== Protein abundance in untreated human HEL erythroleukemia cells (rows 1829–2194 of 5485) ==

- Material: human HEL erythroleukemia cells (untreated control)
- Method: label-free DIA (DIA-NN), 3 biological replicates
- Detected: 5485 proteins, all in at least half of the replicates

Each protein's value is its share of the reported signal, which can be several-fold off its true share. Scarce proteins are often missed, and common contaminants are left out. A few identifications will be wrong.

PRPF3: 93 ppm; STIM1: 93 ppm; CHLSN: 93 ppm; COA3: 93 ppm; HEXB: 93 ppm; POLR2E: 93 ppm; WASH3P/WASH2P: 93 ppm; DUS3L: 93 ppm; ERI3: 92 ppm; L2HGDH: 92 ppm; MYBBP1A: 92 ppm; SEC16A: 92 ppm; LUC7L: 92 ppm; NDRG3: 92 ppm; PPME1: 92 ppm.
ATP6V1C1: 92 ppm; MRPL45: 92 ppm; UPF2: 92 ppm; MEPCE: 91 ppm; LEO1: 91 ppm; STAU2: 91 ppm; SRPK1: 91 ppm; ARGLU1: 91 ppm; P3H1: 91 ppm; BCAS2: 91 ppm; TUBG1: 91 ppm; PDS5A: 91 ppm; SP100: 91 ppm; OARD1: 91 ppm; SMARCB1: 91 ppm.
RPL7L1: 91 ppm; MRPS34: 91 ppm; GMPR: 91 ppm; CHMP4B: 91 ppm; TNS3: 91 ppm; NDUFB1: 90 ppm; IARS2: 90 ppm; PGRMC2: 90 ppm; UBASH3A: 90 ppm; ZNF326: 90 ppm; ARL2: 90 ppm; SH3PXD2B: 90 ppm; CD44: 90 ppm; FOXRED1: 90 ppm; GNS: 90 ppm.
COPZ1: 90 ppm; ETFDH: 90 ppm; ACY1: 90 ppm; NOC2L: 90 ppm; MRPL9: 90 ppm; ACSL4: 90 ppm; CISD1: 90 ppm; ILKAP: 90 ppm; DOCK2: 90 ppm; ABCB7: 90 ppm; SMNDC1: 89 ppm; GATAD2A: 89 ppm; ARL3: 89 ppm; PHIP: 89 ppm; GSTM3: 89 ppm.
PURA: 89 ppm; PEX14: 89 ppm; CCS: 89 ppm; PDCD2L: 89 ppm; DYNLL1: 89 ppm; APIP: 89 ppm; SRPRA: 89 ppm; CSNK2A2: 89 ppm; DPAGT1: 89 ppm; NDUFB7: 89 ppm; ME2: 89 ppm; AIF1: 89 ppm; NRDC: 89 ppm; AGFG1: 88 ppm; NDUFB5: 88 ppm.
NUP43: 88 ppm; ATXN10: 88 ppm; MRPL19: 88 ppm; MOGS: 88 ppm; NDFIP1: 88 ppm; UFL1: 88 ppm; PACSIN2: 88 ppm; PAPSS1: 88 ppm; RAE1: 88 ppm; COIL: 88 ppm; NRAS: 88 ppm; PDHX: 88 ppm; EXOSC10: 88 ppm; VAPB: 87 ppm; TRA2A: 87 ppm.
SMARCE1: 87 ppm; MRE11: 87 ppm; REXO4: 87 ppm; MMS19: 87 ppm; MCMBP: 87 ppm; ARFIP1: 87 ppm; RRP8: 87 ppm; FLI1: 87 ppm; GMPR2: 87 ppm; PLBD2: 87 ppm; PRPSAP1: 87 ppm; ENDOD1: 87 ppm; STXBP2: 87 ppm; AKAP8: 87 ppm; ILK: 87 ppm.
CDK9: 87 ppm; NUP54: 87 ppm; MRPS18A: 86 ppm; NUP153: 86 ppm; KCNAB2: 86 ppm; HLTF: 86 ppm; EXOSC3: 86 ppm; TSG101: 86 ppm; CDKN2AIP: 86 ppm; EIF3M: 86 ppm; PRKAR2A: 86 ppm; NFYC: 86 ppm; PPP1R18: 86 ppm; PHPT1: 85 ppm; SERPINB6: 85 ppm.
RBM26: 85 ppm; DDRGK1: 85 ppm; FOXK1: 85 ppm; PPAN: 85 ppm; GTF2F2: 85 ppm; ADI1: 85 ppm; EIF2A: 85 ppm; PAF1: 85 ppm; NUP62: 85 ppm; NOL10: 85 ppm; LIMA1: 85 ppm; TMEM126A: 85 ppm; GTF3C5: 85 ppm; AFG3L2: 84 ppm; CLPTM1: 84 ppm.
KTN1: 84 ppm; COL18A1: 84 ppm; AASDHPPT: 84 ppm; NUP205: 84 ppm; RBBP7: 84 ppm; PARN: 84 ppm; DDX27: 84 ppm; SURF1: 84 ppm; PPP1R10: 84 ppm; HYPK: 84 ppm; RCL1: 84 ppm; NFE2: 84 ppm; DNPEP: 84 ppm; CHMP4A: 84 ppm; ARHGAP15: 84 ppm.
IPO9: 84 ppm; NAPA: 84 ppm; POLR2A: 84 ppm; RBM10: 84 ppm; NIPBL: 84 ppm; FSAF1: 84 ppm; SEPTIN6: 84 ppm; PSMD9: 84 ppm; ZC3H18: 84 ppm; THOC3: 84 ppm; TACC3: 84 ppm; XRCC1: 84 ppm; CFI: 84 ppm; CSTF1: 84 ppm; PHF6: 84 ppm.
FCER1A: 84 ppm; CUL2: 84 ppm; GRK2: 84 ppm; STK39: 84 ppm; PWP2: 83 ppm; SLFN11: 83 ppm; DHFR: 83 ppm; RNMT: 83 ppm; COPS5: 83 ppm; SCAMP3: 83 ppm; IFI35: 83 ppm; SLC27A2: 83 ppm; ELAC2: 83 ppm; CHRAC1: 83 ppm; NOMO1: 83 ppm.
EMC7: 83 ppm; DNAJC3: 83 ppm; DERPC: 83 ppm; HIBCH: 83 ppm; YKT6: 83 ppm; NDUFA13: 83 ppm; RAB2A: 83 ppm; FAF1: 83 ppm; COL2A1: 83 ppm; NXF1: 82 ppm; ZPR1: 82 ppm; ZNF644: 82 ppm; TOR1AIP2: 82 ppm; THOC1: 82 ppm; BPNT1: 82 ppm.
MRPL53: 82 ppm; UBA5: 82 ppm; NUFIP2: 82 ppm; SPTB: 82 ppm; SDSL: 82 ppm; PPID: 82 ppm; DDX54: 82 ppm; SIGMAR1: 82 ppm; PYM1: 82 ppm; C4BPA: 82 ppm; TAL1: 81 ppm; NCAPG: 81 ppm; PITHD1: 81 ppm; PPP6C: 81 ppm; PIN4: 81 ppm.
NOC3L: 81 ppm; MIDEAS: 81 ppm; CCDC25: 81 ppm; RAB8B: 81 ppm; RNF126: 81 ppm; SCLY: 81 ppm; TPX2: 81 ppm; TXNDC9: 81 ppm; DMAC2: 81 ppm; TBCE: 81 ppm; SLC44A1: 81 ppm; HSPBP1: 81 ppm; DGLUCY: 81 ppm; SACM1L: 81 ppm; MAX: 81 ppm.
TERF2IP: 80 ppm; MAGT1: 80 ppm; APOBEC3B: 80 ppm; SRP72: 80 ppm; RFC3: 80 ppm; CARHSP1: 80 ppm; TTC4: 80 ppm; GALK2: 80 ppm; ACOT1: 80 ppm; GSK3B: 80 ppm; GAPVD1: 80 ppm; PTCD3: 80 ppm; AP3B1: 80 ppm; MARCKSL1: 80 ppm; CLASP2: 80 ppm.
CCDC9: 80 ppm; COPS2: 80 ppm; PPP1R8: 80 ppm; ATXN2: 80 ppm; RPUSD2: 80 ppm; CEBPZOS: 80 ppm; REEP5: 80 ppm; RB1: 80 ppm; INPPL1: 80 ppm; DCTD: 80 ppm; UBE3A: 80 ppm; PGM3: 80 ppm; YLPM1: 80 ppm; SEC23IP: 79 ppm; MRPL30: 79 ppm.
CMSS1: 79 ppm; RAD21: 79 ppm; PTPA: 79 ppm; AHCTF1: 79 ppm; CTR9: 79 ppm; FAM3C: 79 ppm; CDC27: 79 ppm; DDI2: 79 ppm; TIMM21: 79 ppm; MRPS7: 79 ppm; FTH1: 79 ppm; MYH10: 79 ppm; JAGN1: 79 ppm; CD33: 79 ppm; HSD17B11: 79 ppm.
KEAP1: 79 ppm; BRD8: 79 ppm; POLR1A: 79 ppm; A1BG: 79 ppm; MRPS2: 79 ppm; TONSL: 79 ppm; SART1: 78 ppm; RAB37: 78 ppm; NPY1R: 78 ppm; TMOD3: 78 ppm; COQ8A: 78 ppm; MRPS22: 78 ppm; LDB1: 78 ppm; ECI1: 78 ppm; ETHE1: 78 ppm.
RPS6KA3: 78 ppm; CD9: 78 ppm; SPART: 78 ppm; PTRH2: 78 ppm; OSGEP: 78 ppm; CUL3: 78 ppm; CASC3: 78 ppm; LIN28B: 78 ppm; CNOT1: 78 ppm; CYB5R1: 77 ppm; CDC20: 77 ppm; PDXDC1: 77 ppm; CFAP20: 77 ppm; SP140L: 77 ppm; FMR1: 77 ppm.
CNOT3: 77 ppm; VPS25: 77 ppm; RALB: 77 ppm; PARVB: 77 ppm; LSM14B: 77 ppm; MCCC2: 77 ppm; TPD52: 77 ppm; NOB1: 77 ppm; MRPL50: 77 ppm; CD55: 77 ppm; NUCB1: 77 ppm; POLR2C: 77 ppm; LAPTM5: 76 ppm; VAV1: 76 ppm; TRIP13: 76 ppm.
EXOSC8: 76 ppm; EXOSC6: 76 ppm; MT-ATP6: 76 ppm; IFIT3: 76 ppm; CD2AP: 76 ppm; YME1L1: 76 ppm; TRIR: 76 ppm; C8orf82: 76 ppm; PRKAA1: 76 ppm; NUP88: 76 ppm; SUPT6H: 76 ppm; LST1: 76 ppm; SAMM50: 76 ppm; UBE2E3: 76 ppm; RBM19: 76 ppm.
USP11: 76 ppm; ATAD1: 76 ppm; GFI1B: 76 ppm; RAB3GAP1: 76 ppm; GGCT: 76 ppm; DKFZp686N02209: 76 ppm; GPX7: 76 ppm; SPTLC2: 75 ppm; CEMIP2: 75 ppm; PDIA5: 75 ppm; KHK: 75 ppm; PBK: 75 ppm; FLII: 75 ppm; GYG1: 75 ppm; GMPPB: 75 ppm.
KLF16: 75 ppm; GTF3C3: 75 ppm; STK24: 75 ppm; FAF2: 75 ppm; TRIM21: 75 ppm; HPF1: 75 ppm; GEMIN4: 75 ppm; RTN2: 75 ppm; GOPC: 75 ppm; PAXX: 75 ppm; GABPA: 75 ppm; MTX1: 75 ppm; OGDH: 75 ppm; CSTF2T: 75 ppm; GBE1: 75 ppm.
SIL1: 75 ppm; HPDL: 75 ppm; CA13: 75 ppm; IGF2R: 74 ppm; UBA7: 74 ppm; TLN2: 74 ppm.